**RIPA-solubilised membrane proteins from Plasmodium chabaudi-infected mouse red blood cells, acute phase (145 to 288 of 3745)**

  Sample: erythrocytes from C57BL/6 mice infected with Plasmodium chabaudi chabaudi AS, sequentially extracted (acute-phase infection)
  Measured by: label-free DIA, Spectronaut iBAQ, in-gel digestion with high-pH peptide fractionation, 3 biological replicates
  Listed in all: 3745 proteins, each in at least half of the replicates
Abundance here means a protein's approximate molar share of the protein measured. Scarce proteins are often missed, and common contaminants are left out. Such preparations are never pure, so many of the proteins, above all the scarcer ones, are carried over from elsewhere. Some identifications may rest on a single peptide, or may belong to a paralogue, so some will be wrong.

Ywhab [Q9CQV8]: 0.1%; Pdhb [Q9D051]: 0.1%; PCHAS_1101100 from Plasmodium chabaudi: 0.099%; Tmx1 [Q8VBT0]: 0.099%; Lman2 [Q9DBH5]: 0.099%; Slc25a24 [Q8BMD8]: 0.098%; Ndufs2 [Q91WD5]: 0.097%; Gnaz [O70443]: 0.097%; Itgb1 [P09055]: 0.096%; PCHAS_1032900 from Plasmodium chabaudi: 0.096%; Cdc42 [P60766]: 0.095%; Tufm [Q8BFR5]: 0.095%; Ndufv2 [Q9D6J6]: 0.095%; Fgb [Q8K0E8]: 0.095%; Sdhb [Q9CQA3]: 0.093%; Pycr2 [Q922Q4]: 0.093%; Ndufb10 [Q9DCS9]: 0.093%; Mthfd1l [Q3V3R1]: 0.092%; Rab8a [P55258]: 0.092%.
PCHAS_0827000 from Plasmodium chabaudi: 0.091%; Rab1b [Q9D1G1]: 0.09%; Ndufa10 [Q99LC3]: 0.086%; Arl8a [Q8VEH3]: 0.086%; Cd36 [Q08857]: 0.086%; Atp2b4 [Q6Q477]: 0.084%; PCHAS_0625900 [PCHAS_0625800] from Plasmodium chabaudi: 0.083%; Ppif [Q99KR7]: 0.082%; Ppib [P24369]: 0.082%; Atp5f1d [Q9D3D9]: 0.081%; Stoml2 [Q99JB2]: 0.081%; Stxbp2 [Q64324]: 0.08%; Rab8b [P61028]: 0.079%; Idh3a [Q9D6R2]: 0.077%; Vcp [Q01853]: 0.077%; Vapa [Q9WV55]: 0.076%; Rhog [P84096]: 0.076%; Atp6v0d1 [P51863]: 0.076%; Ndufa9 [Q9DC69]: 0.075%.
Nlrx1 [Q3TL44]: 0.075%; Ywhah [P68510]: 0.075%; Stim1 [P70302]: 0.075%; Fga [E9PV24]: 0.074%; Cr1l [Q64735]: 0.073%; Uqcrfs1 [Q9CR68]: 0.073%; Ykt6 [Q9CQW1]: 0.073%; Ssr1 [Q9CY50]: 0.073%; Dld [O08749]: 0.073%; Ndufa13 [Q9ERS2]: 0.073%; Arl6ip5 [Q8R5J9]: 0.072%; Sytl4 [Q9R0Q1]: 0.072%; Pdia6 [Q922R8]: 0.072%; Ctse [P70269]: 0.071%; Ndufa12 [Q7TMF3]: 0.071%; Tpm1 [P58771]: 0.071%; Arl8b [Q9CQW2]: 0.071%; Chchd3 [Q9CRB9]: 0.071%; PCHAS_0304700 from Plasmodium chabaudi: 0.071%.
F11r [O88792]: 0.07%; Pdha1 [P35486]: 0.07%; Rab2a [P53994]: 0.07%; Slamf1 [Q9QUM4]: 0.07%; Etfa [Q99LC5]: 0.07%; Aifm1 [Q9Z0X1]: 0.069%; Gp9 [O88186]: 0.069%; Atl3 [Q91YH5]: 0.069%; Snap23 [O09044]: 0.068%; Apoo [Q9DCZ4]: 0.068%; Tomm22 [Q9CPQ3]: 0.068%; Ywhag [P61982]: 0.068%; Spta1 [P08032]: 0.067%; Fh [P97807]: 0.067%; Ghitm [Q91VC9]: 0.067%; Slc16a10 [Q3U9N9]: 0.067%; Hbb-b2 [P02089]: 0.067%; Rasa3 [Q60790]: 0.067%; Mtch2 [Q791V5]: 0.067%.
Ywhae [P62259]: 0.066%; Rps18 [P62270]: 0.066%; Lyn [P25911]: 0.066%; Acadvl [P50544]: 0.065%; Cmtm6 [Q9CZ69]: 0.065%; Nme2 [Q01768]: 0.065%; Sod2 [P09671]: 0.064%; Bnip3l [Q9Z2F7]: 0.064%; Tmcc2 [Q80W04]: 0.064%; Abhd16a [Q9Z1Q2]: 0.064%; Sec22b [O08547]: 0.063%; Atp2b1 [G5E829]: 0.063%; Rab7a [P51150]: 0.063%; Aldh18a1 [Q9Z110]: 0.063%; PCHAS_1020200 from Plasmodium chabaudi: 0.062%; Mavs [Q8VCF0]: 0.062%; Rpl6 [P47911]: 0.062%; PCHAS_1402500 from Plasmodium chabaudi: 0.061%; Rab14 [Q91V41]: 0.061%.
Pitrm1 [Q8K411]: 0.061%; Acsl5 [Q8JZR0]: 0.06%; PCHAS_0501200 from Plasmodium chabaudi: 0.06%; Esyt1 [Q3U7R1]: 0.06%; Slc25a4 [P48962]: 0.06%; Hsd17b10 [O08756]: 0.059%; Ndufa8 [Q9DCJ5]: 0.059%; Cd9 [P40240]: 0.059%; Tomm40 [Q9QYA2]: 0.059%; Fgg [Q8VCM7]: 0.058%; Flot1 [O08917]: 0.057%; Abcb6 [Q9DC29]: 0.056%; Endod1 [Q8C522]: 0.056%; Lrrc59 [Q922Q8]: 0.056%; Ndufs8 [Q8K3J1]: 0.056%; Rhd [Q8CF94]: 0.055%; Sptb [P15508]: 0.055%; Prkacb [P68181]: 0.055%; Idh3g [P70404]: 0.055%.
Cpt2 [P52825]: 0.055%; Samm50 [Q8BGH2]: 0.055%; Nptn [P97300]: 0.055%; Rab35 [Q6PHN9]: 0.055%; Mpig6b [D7PDD4]: 0.054%; Tmod1 [P49813]: 0.054%; Atad3a [Q925I1]: 0.054%; Rpl7 [P14148]: 0.054%; Daam1 [Q8BPM0]: 0.054%; PCHAS_0917600 from Plasmodium chabaudi: 0.054%; Capn5 [O08688]: 0.054%; Ptrh2 [Q8R2Y8]: 0.054%; Itga2 [Q62469]: 0.053%; Plscr1 [Q9JJ00]: 0.053%; Ndufb11 [O09111]: 0.053%; Tomm70 [Q9CZW5]: 0.053%; Mlec [Q6ZQI3]: 0.052%; Dlat [Q8BMF4]: 0.052%; Stx11 [Q9D3G5]: 0.052%.
Alb [P07724]: 0.052%; Ptgs1 [P22437]: 0.052%; Etfdh [Q921G7]: 0.051%; Slc25a11 [Q9CR62]: 0.051%; Ndufb7 [Q9CR61]: 0.051%; Ndufb4 [Q9CQC7]: 0.051%; Timp3 [P39876]: 0.05%; Rab27a [Q9ERI2]: 0.05%; Tpm3 [P21107]: 0.05%; Sec11a [Q9R0P6]: 0.05%; Rpn2 [Q9DBG6]: 0.05%.